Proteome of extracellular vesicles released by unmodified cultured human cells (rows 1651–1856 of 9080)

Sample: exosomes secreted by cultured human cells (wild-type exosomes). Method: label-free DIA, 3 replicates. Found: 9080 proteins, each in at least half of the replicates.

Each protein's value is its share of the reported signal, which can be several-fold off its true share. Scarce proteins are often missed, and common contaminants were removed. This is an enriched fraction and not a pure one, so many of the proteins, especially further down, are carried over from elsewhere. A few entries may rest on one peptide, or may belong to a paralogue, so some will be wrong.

* ARPC1B (Actin-related protein 2/3 complex subunit 1B)  88 ppm, usual location: cytoplasm and cytoskeleton
* CHST14 (Carbohydrate sulfotransferase 14)  87 ppm, usual location: Golgi
* PAK2 (Serine/threonine-protein kinase PAK 2)  87 ppm, usual location: cytoplasm and nucleus
* DIS3L2 (DIS3-like exonuclease 2)  87 ppm, usual location: cytoplasm and p-body
* DNAJB4 (DnaJ homolog subfamily B member 4)  87 ppm, usual location: cytoplasm and cell membrane
* COG1 (Conserved oligomeric Golgi complex subunit 1)  87 ppm, usual location: Golgi
* SERBP1 (SERPINE1 mRNA-binding protein 1)  87 ppm, usual location: cytoplasm and nucleus
* UBA3 (NEDD8-activating enzyme E1 catalytic subunit)  87 ppm
* FAM98A (Protein FAM98A)  87 ppm
* DCXR (L-xylulose reductase)  87 ppm, usual location: membrane
* CSNK2A1 (Casein kinase II subunit alpha)  87 ppm, usual location: nucleus
* PRKRA (Interferon-inducible double-stranded RNA-dependent protein kinase activator A)  87 ppm, usual location: cytoplasm and perinuclear region
* NCKIPSD (NCK-interacting protein with SH3 domain)  87 ppm, usual location: nucleus
* CHERP (Calcium homeostasis endoplasmic reticulum protein)  87 ppm, usual location: cytoplasm and perinuclear region
* CMSS1 (Protein CMSS1)  86 ppm
* ELOB (Elongin-B)  86 ppm, usual location: nucleus
* HIBCH (3-hydroxyisobutyryl-CoA hydrolase, mitochondrial)  86 ppm, usual location: mitochondrion
* CFAP298 (Cilia- and flagella-associated protein 298)  86 ppm, usual location: cytoplasm and cytoskeleton
* GMPPB (Mannose-1-phosphate guanylyltransferase catalytic subunit beta)  86 ppm, usual location: cytoplasm
* PPP1R7 (Protein phosphatase 1 regulatory subunit 7)  86 ppm, usual location: nucleus
* SUGT1 (Protein SGT1 homolog)  86 ppm, usual location: cytoplasm and nucleus
* LSM2 (U6 snRNA-associated Sm-like protein LSm2)  86 ppm, usual location: nucleus
* EIF2AK4 (eIF-2-alpha kinase GCN2)  86 ppm, usual location: cytoplasm
* TSNAX (Translin-associated protein X)  86 ppm, usual location: cytoplasm and perinuclear region
* NUP210 (Nuclear pore membrane glycoprotein 210)  86 ppm, usual location: nucleus and nuclear pore complex
* TSC2 (Tuberin)  86 ppm, usual location: lysosome and cytoplasm
* SLC39A6 (Zinc transporter ZIP6)  85 ppm, usual location: cell membrane and cell projection
* FAM91A1 (Protein FAM91A1)  85 ppm, usual location: Golgi and cytoplasmic vesicle
* GPR155 (Lysosomal cholesterol signaling protein)  85 ppm, usual location: lysosome
* ADAM9 (Disintegrin and metalloproteinase domain-containing protein 9)  85 ppm, usual location: cell membrane and secreted
* FIG4 (Polyphosphoinositide phosphatase)  85 ppm, usual location: endosome membrane
* PURA (Transcriptional activator protein Pur-alpha)  85 ppm, usual location: nucleus
* PDLIM7 (PDZ and LIM domain protein 7)  85 ppm, usual location: cytoplasm and cytoskeleton
* ELMO1 (Engulfment and cell motility protein 1)  85 ppm, usual location: cytoplasm and cell membrane
* PRKCD (Protein kinase C delta type)  85 ppm, usual location: cytoplasm and perinuclear region
* SORD (Sorbitol dehydrogenase)  85 ppm, usual location: mitochondrion and cell projection
* POLR3H (DNA-directed RNA polymerase III subunit RPC8)  85 ppm, usual location: nucleus
* PDXDC1 (Pyridoxal-dependent decarboxylase domain-containing protein 1)  85 ppm
* CCAR1 (Cell division cycle and apoptosis regulator protein 1)  85 ppm, usual location: cytoplasm and perinuclear region
* SPTBN2 (Spectrin beta chain, non-erythrocytic 2)  85 ppm, usual location: cytoplasm and cytoskeleton
* RIPOR1 (Rho family-interacting cell polarization regulator 1)  85 ppm, usual location: cytoplasm and Golgi
* DPP9 (Dipeptidyl peptidase 9)  85 ppm, usual location: cytoplasm and cytosol
* TTC13 (Tetratricopeptide repeat protein 13)  85 ppm
* INTS3 (Integrator complex subunit 3)  85 ppm, usual location: nucleus and cytoplasm
* KIF23 (Kinesin-like protein KIF23)  84 ppm, usual location: nucleus and cytoplasm
* ARMT1 (Damage-control phosphatase ARMT1)  84 ppm
* FANCA (Fanconi anemia group A protein)  84 ppm, usual location: nucleus and cytoplasm
* RNASEH2A (Ribonuclease H2 subunit A)  84 ppm, usual location: nucleus
* SPG21 (Maspardin)  84 ppm, usual location: cytoplasm and cytosol
* PPP5C (Serine/threonine-protein phosphatase 5)  84 ppm, usual location: nucleus and cytoplasm
* STXBP1 (Syntaxin-binding protein 1)  84 ppm, usual location: cytoplasm and cytosol
* COG2 (Conserved oligomeric Golgi complex subunit 2)  84 ppm, usual location: Golgi
* SMARCA4 (SWI/SNF-related matrix-associated actin-dependent regulator of chromatin subfamily A member 4)  84 ppm, usual location: nucleus
* MRTO4 (mRNA turnover protein 4 homolog)  84 ppm, usual location: nucleus and nucleolus
* TRAPPC4 (Trafficking protein particle complex subunit 4)  84 ppm, usual location: postsynaptic cell membrane and Golgi
* PUM1 (Pumilio homolog 1)  84 ppm, usual location: cytoplasm and p-body
* PIK3C2A (Phosphatidylinositol 4-phosphate 3-kinase C2 domain-containing subunit alpha)  84 ppm, usual location: cell membrane and cytoplasmic vesicle
* MAP2K1 (Dual specificity mitogen-activated protein kinase kinase 1)  84 ppm, usual location: cytoplasm and cytoskeleton
* CLINT1 (Clathrin interactor 1)  84 ppm, usual location: cytoplasm and perinuclear region
* GALC (Galactocerebrosidase)  84 ppm, usual location: lysosome
* TMEM109 (Voltage-gated monoatomic cation channel TMEM109)  84 ppm, usual location: nucleus and endoplasmic reticulum
* DPH1 (2-(3-amino-3-carboxypropyl)histidine synthase subunit 1)  84 ppm, usual location: nucleus and cytoplasm
* QRICH1 (Transcriptional regulator QRICH1)  83 ppm, usual location: nucleus and cytoplasm
* B3GNT5 (Lactosylceramide 1,3-N-acetyl-beta-D-glucosaminyltransferase)  83 ppm, usual location: Golgi
* HPS6 (BLOC-2 complex member HPS6)  83 ppm, usual location: microsome membrane and cytoplasm
* RIPK1 (Receptor-interacting serine/threonine-protein kinase 1)  83 ppm, usual location: cytoplasm and cell membrane
* TOM1 (Target of Myb1 membrane trafficking protein)  83 ppm, usual location: cytoplasm and endosome membrane
* PSMD10 (26S proteasome non-ATPase regulatory subunit 10)  83 ppm, usual location: cytoplasm and nucleus
* TXNDC5 (Thioredoxin domain-containing protein 5)  83 ppm, usual location: endoplasmic reticulum
* FAM120A (Constitutive coactivator of PPAR-gamma-like protein 1)  83 ppm, usual location: cytoplasm and cell membrane
* VPS29 (Vacuolar protein sorting-associated protein 29)  83 ppm, usual location: cytoplasm and membrane
* IPO8 (Importin-8)  83 ppm, usual location: cytoplasm and nucleus
* CSTF3 (Cleavage stimulation factor subunit 3)  83 ppm, usual location: nucleus
* IFRD2 (Interferon-related developmental regulator 2)  83 ppm
* CPSF2 (Cleavage and polyadenylation specificity factor subunit 2)  83 ppm, usual location: nucleus
* AP3B2 (AP-3 complex subunit beta-2)  83 ppm, usual location: cytoplasmic vesicle and clathrin-coated vesicle membrane
* MCAM (Cell surface glycoprotein MUC18)  83 ppm, usual location: membrane
* MPP2 (MAGUK p55 subfamily member 2)  83 ppm, usual location: cytoplasm and cytoskeleton
* ULBP3 (UL16-binding protein 3)  82 ppm, usual location: cell membrane
* FKBP5 (Peptidyl-prolyl cis-trans isomerase FKBP5)  82 ppm, usual location: cytoplasm and nucleus
* SCYL1 (N-terminal kinase-like protein)  82 ppm, usual location: cytoplasm and cytoskeleton
* TUBA1C (Tubulin alpha-1C chain)  82 ppm, usual location: cytoplasm and cytoskeleton
* DCAF5 (DDB1- and CUL4-associated factor 5)  82 ppm
* HNRNPH2 (Heterogeneous nuclear ribonucleoprotein H2)  82 ppm, usual location: nucleus and nucleoplasm
* DDX20 (Probable ATP-dependent RNA helicase DDX20)  82 ppm, usual location: cytoplasm and nucleus
* DLGAP5 (Disks large-associated protein 5)  82 ppm, usual location: nucleus and cytoplasm
* ABCC4 (ATP-binding cassette sub-family C member 4)  82 ppm, usual location: basolateral cell membrane and apical cell membrane
* IGSF3 (Immunoglobulin superfamily member 3)  82 ppm, usual location: membrane
* PRPSAP2 (Phosphoribosyl pyrophosphate synthase-associated protein 2)  82 ppm
* TMED10 (Transmembrane emp24 domain-containing protein 10)  82 ppm, usual location: endoplasmic reticulum and Golgi
* MSI2 (RNA-binding protein Musashi homolog 2)  82 ppm, usual location: cytoplasm
* PPP2R5D (Serine/threonine-protein phosphatase 2A 56 kDa regulatory subunit delta isoform)  81 ppm, usual location: cytoplasm and nucleus
* LRWD1 (Leucine-rich repeat and WD repeat-containing protein 1)  81 ppm, usual location: nucleus and chromosome
* PIKFYVE (1-phosphatidylinositol 3-phosphate 5-kinase)  81 ppm, usual location: endosome membrane and early endosome membrane
* ACACB (Acetyl-CoA carboxylase 2)  81 ppm, usual location: mitochondrion
* GDAP2 (Ganglioside-induced differentiation-associated protein 2)  81 ppm
* OBSL1 (Obscurin-like protein 1)  81 ppm, usual location: cytoplasm and cytoskeleton
* EXOSC7 (Exosome complex component RRP42)  81 ppm, usual location: nucleus and nucleolus
* RNF128 (E3 ubiquitin-protein ligase RNF128)  81 ppm, usual location: cytoplasm and endomembrane system
* VPS45 (Vacuolar protein sorting-associated protein 45)  81 ppm, usual location: Golgi and endosome membrane
* ABCF1 (ATP-binding cassette sub-family F member 1)  81 ppm, usual location: cytoplasm and nucleus
* PAPSS2 (Bifunctional 3'-phosphoadenosine 5'-phosphosulfate synthase 2)  81 ppm
* CTSC (Dipeptidyl peptidase 1)  81 ppm, usual location: lysosome
* CUL7 (Cullin-7)  81 ppm, usual location: cytoplasm and cytoskeleton
* FBXO7 (F-box only protein 7)  81 ppm, usual location: cytoplasm and nucleus
* CST3 (Cystatin-C)  81 ppm, usual location: secreted
* DCP2 (m7GpppN-mRNA hydrolase)  81 ppm, usual location: cytoplasm and p-body
* HGS (Hepatocyte growth factor-regulated tyrosine kinase substrate)  81 ppm, usual location: cytoplasm and early endosome membrane
* SYNGR2 (Synaptogyrin-2)  81 ppm, usual location: cytoplasmic vesicle membrane and cytoplasmic vesicle
* RPP25 (Ribonuclease P protein subunit p25)  81 ppm, usual location: nucleus and nucleolus
* SETD1A (Histone-lysine N-methyltransferase SETD1A)  81 ppm, usual location: nucleus and chromosome
* ZFYVE16 (Zinc finger FYVE domain-containing protein 16)  80 ppm, usual location: cytoplasm and early endosome membrane
* PRKAR2B (cAMP-dependent protein kinase type II-beta regulatory subunit)  80 ppm, usual location: cytoplasm and cell membrane
* UBA5 (Ubiquitin-like modifier-activating enzyme 5)  80 ppm, usual location: cytoplasm and nucleus
* ACTN2 (Alpha-actinin-2)  80 ppm, usual location: cytoplasm and myofibril
* NSA2 (Ribosome biogenesis protein NSA2 homolog)  80 ppm, usual location: nucleus and nucleolus
* VPS16 (Vacuolar protein sorting-associated protein 16 homolog)  80 ppm, usual location: late endosome membrane and lysosome
* DHX16 (Pre-mRNA-splicing factor ATP-dependent RNA helicase DHX16)  80 ppm, usual location: nucleus and nucleoplasm
* PUF60 (Poly(U)-binding-splicing factor PUF60)  80 ppm, usual location: nucleus
* MOB1B (MOB kinase activator 1B)  80 ppm, usual location: cytoplasm and nucleus
* SMG1 (Serine/threonine-protein kinase SMG1)  80 ppm, usual location: nucleus and cytoplasm
* RALGAPA1 (Ral GTPase-activating protein subunit alpha-1)  80 ppm, usual location: cytoplasm and nucleus
* ZNF598 (E3 ubiquitin-protein ligase ZNF598)  80 ppm, usual location: cytoplasm and cytosol
* FOXK1 (Forkhead box protein K1)  80 ppm, usual location: nucleus and cytoplasm
* GRK2 (Beta-adrenergic receptor kinase 1)  80 ppm, usual location: cytoplasm and cell membrane
* SLC25A5 (ADP/ATP translocase 2)  79 ppm, usual location: mitochondrion and membrane
* POLR2C (DNA-directed RNA polymerase II subunit RPB3)  79 ppm, usual location: nucleus
* DCTPP1 (dCTP pyrophosphatase 1)  79 ppm, usual location: mitochondrion and nucleus
* AP1G2 (AP-1 complex subunit gamma-like 2)  79 ppm, usual location: Golgi and cytoplasmic vesicle membrane
* HAUS4 (HAUS augmin-like complex subunit 4)  79 ppm, usual location: cytoplasm and cytoskeleton
* ZC3HAV1L (Zinc finger CCCH-type antiviral protein 1-like)  79 ppm
* NAPA (Alpha-soluble NSF attachment protein)  79 ppm, usual location: cell membrane
* AKAP8L (A-kinase anchor protein 8-like)  79 ppm, usual location: nucleus and pml body
* DKC1 (H/ACA ribonucleoprotein complex subunit DKC1)  79 ppm, usual location: nucleus and nucleolus
* PARG (Poly(ADP-ribose) glycohydrolase)  79 ppm, usual location: nucleus and cytoplasm
* FAM184B (Protein FAM184B)  79 ppm
* ANXA4 (Annexin A4)  79 ppm, usual location: zymogen granule membrane
* AKAP9 (A-kinase anchor protein 9)  79 ppm, usual location: Golgi and cytoplasm
* RAB23 (Ras-related protein Rab-23)  79 ppm, usual location: cell membrane and cytoplasm
* TYMS (Thymidylate synthase)  79 ppm, usual location: nucleus and cytoplasm
* CDK5RAP3 (CDK5 regulatory subunit-associated protein 3)  79 ppm, usual location: endoplasmic reticulum and cytoplasm
* ARPC5L (Actin-related protein 2/3 complex subunit 5-like protein)  79 ppm, usual location: cytoplasm and cytoskeleton
* TNFAIP3 (Tumor necrosis factor alpha-induced protein 3)  79 ppm, usual location: cytoplasm and nucleus
* OCRL (Inositol polyphosphate 5-phosphatase OCRL)  79 ppm, usual location: cytoplasmic vesicle and phagosome membrane
* ELOC (Elongin-C)  78 ppm, usual location: nucleus
* ARAP1 (Arf-GAP with Rho-GAP domain, ANK repeat and PH domain-containing protein 1)  78 ppm, usual location: cytoplasm and Golgi
* EIF4H (Eukaryotic translation initiation factor 4H)  78 ppm, usual location: cytoplasm and perinuclear region
* SDK1 (Protein sidekick-1)  78 ppm, usual location: cell membrane and synapse
* CEP170 (Centrosomal protein of 170 kDa)  78 ppm, usual location: cytoplasm and cytoskeleton
* KRT8 (Keratin, type II cytoskeletal 8)  78 ppm, usual location: cytoplasm and nucleus
* DIPK2A (Divergent protein kinase domain 2A)  78 ppm, usual location: cytoplasmic vesicle and copi-coated vesicle
* CLSTN3 (Calsyntenin-3)  78 ppm, usual location: postsynaptic cell membrane and endoplasmic reticulum
* MKRN2 (E3 ubiquitin-protein ligase makorin-2)  78 ppm, usual location: cytoplasm and nucleus
* GALNT1 (Polypeptide N-acetylgalactosaminyltransferase 1)  78 ppm, usual location: Golgi and secreted
* PPP6R1 (Serine/threonine-protein phosphatase 6 regulatory subunit 1)  78 ppm, usual location: cytoplasm
* RABAC1 (Prenylated Rab acceptor protein 1)  78 ppm, usual location: cell membrane and cytoplasm
* LAMA3 (Laminin subunit alpha-3)  78 ppm, usual location: secreted and extracellular space
* POP1 (Ribonucleases P/MRP protein subunit POP1)  78 ppm, usual location: nucleus and nucleolus
* HERC5 (E3 ISG15--protein ligase HERC5)  78 ppm, usual location: cytoplasm and perinuclear region
* CCDC50 (Coiled-coil domain-containing protein 50)  78 ppm, usual location: cytoplasm
* EIF2B4 (Translation initiation factor eIF2B subunit delta)  77 ppm, usual location: cytoplasm and cytosol
* CMPK1 (UMP-CMP kinase)  77 ppm, usual location: nucleus and cytoplasm
* TRAPPC12 (Trafficking protein particle complex subunit 12)  77 ppm, usual location: endoplasmic reticulum and nucleus
* MENT (Protein MENT)  77 ppm, usual location: secreted
* ARHGAP35 (Rho GTPase-activating protein 35)  77 ppm, usual location: cytoplasm and cytoskeleton
* CFAP410 (Cilia- and flagella-associated protein 410)  77 ppm, usual location: mitochondrion and cytoplasm
* CHAMP1 (Chromosome alignment-maintaining phosphoprotein 1)  77 ppm, usual location: nucleus and chromosome
* PRPF6 (Pre-mRNA-processing factor 6)  77 ppm, usual location: nucleus and nucleoplasm
* MGAT5 (Alpha-1,6-mannosylglycoprotein 6-beta-N-acetylglucosaminyltransferase A)  77 ppm, usual location: Golgi and secreted
* FHL1 (Four and a half LIM domains protein 1)  77 ppm, usual location: cytoplasm and nucleus
* PLSCR1 (Phospholipid scramblase 1)  77 ppm, usual location: cell membrane and nucleus
* SNX9 (Sorting nexin-9)  77 ppm, usual location: cytoplasmic vesicle membrane and cell membrane
* NFS1 (Cysteine desulfurase)  77 ppm, usual location: mitochondrion and cytoplasm
* UBE2V1 (Ubiquitin-conjugating enzyme E2 variant 1)  77 ppm, usual location: nucleus
* SMC3 (Structural maintenance of chromosomes protein 3)  77 ppm, usual location: nucleus and chromosome
* MEGF8 (Multiple epidermal growth factor-like domains protein 8)  77 ppm, usual location: membrane
* LSM6 (U6 snRNA-associated Sm-like protein LSm6)  76 ppm, usual location: cytoplasm and nucleus
* TMA7 (Translation machinery-associated protein 7)  76 ppm
* SMARCD2 (SWI/SNF-related matrix-associated actin-dependent regulator of chromatin subfamily D member 2)  76 ppm, usual location: nucleus
* UCK2 (Uridine-cytidine kinase 2)  76 ppm
* FMNL2 (Formin-like protein 2)  76 ppm, usual location: cytoplasm
* PACSIN3 (Protein kinase C and casein kinase substrate in neurons protein 3)  76 ppm, usual location: cytoplasm and cell membrane
* TUBB4A (Tubulin beta-4A chain)  76 ppm, usual location: cytoplasm and cytoskeleton
* TSR3 (18S rRNA aminocarboxypropyltransferase)  76 ppm, usual location: cytoplasm
* PDCL (Phosducin-like protein)  76 ppm, usual location: cell projection and cilium
* CTBP1 (C-terminal-binding protein 1)  76 ppm, usual location: cytoplasm and nucleus
* ADAMTS15 (A disintegrin and metalloproteinase with thrombospondin motifs 15)  76 ppm, usual location: secreted and extracellular space
* MITD1 (MIT domain-containing protein 1)  76 ppm, usual location: late endosome membrane and midbody
* EPHA2 (Ephrin type-A receptor 2)  76 ppm, usual location: cell membrane and cell projection
* SORL1 (Sortilin-related receptor)  76 ppm, usual location: Golgi and endosome membrane
* TARBP2 (RISC-loading complex subunit TARBP2)  76 ppm, usual location: cytoplasm and perinuclear region
* HAX1 (HCLS1-associated protein X-1)  76 ppm, usual location: mitochondrion and endoplasmic reticulum
* SRRM2 (Serine/arginine repetitive matrix protein 2)  76 ppm, usual location: nucleus
* SLC30A1 (Proton-coupled zinc antiporter SLC30A1)  76 ppm, usual location: cell membrane and basolateral cell membrane
* EIF2A (Eukaryotic translation initiation factor 2A)  75 ppm
* MYO1C (Unconventional myosin-Ic)  75 ppm, usual location: cytoplasm and nucleus
* PEF1 (Peflin)  75 ppm, usual location: cytoplasm and endoplasmic reticulum
* GCA (Grancalcin)  75 ppm, usual location: cytoplasm and cytoplasmic granule membrane
* RAB2A (Ras-related protein Rab-2A)  75 ppm, usual location: endoplasmic reticulum and melanosome
* GNG5 (Guanine nucleotide-binding protein G(I)/G(S)/G(O) subunit gamma-5)  75 ppm, usual location: cell membrane
* MTMR4 (Phosphatidylinositol-3,5-bisphosphate 3-phosphatase MTMR4)  75 ppm, usual location: early endosome membrane and recycling endosome membrane
* DPP3 (Dipeptidyl peptidase 3)  75 ppm, usual location: cytoplasm and cytosol
* ERCC6L (DNA excision repair protein ERCC-6-like)  75 ppm, usual location: chromosome and centromere
* STRN4 (Striatin-4)  75 ppm, usual location: cytoplasm
* TUBGCP3 (Gamma-tubulin complex component 3)  74 ppm, usual location: cytoplasm and cytoskeleton
* TIMELESS (Protein timeless homolog)  74 ppm, usual location: nucleus and chromosome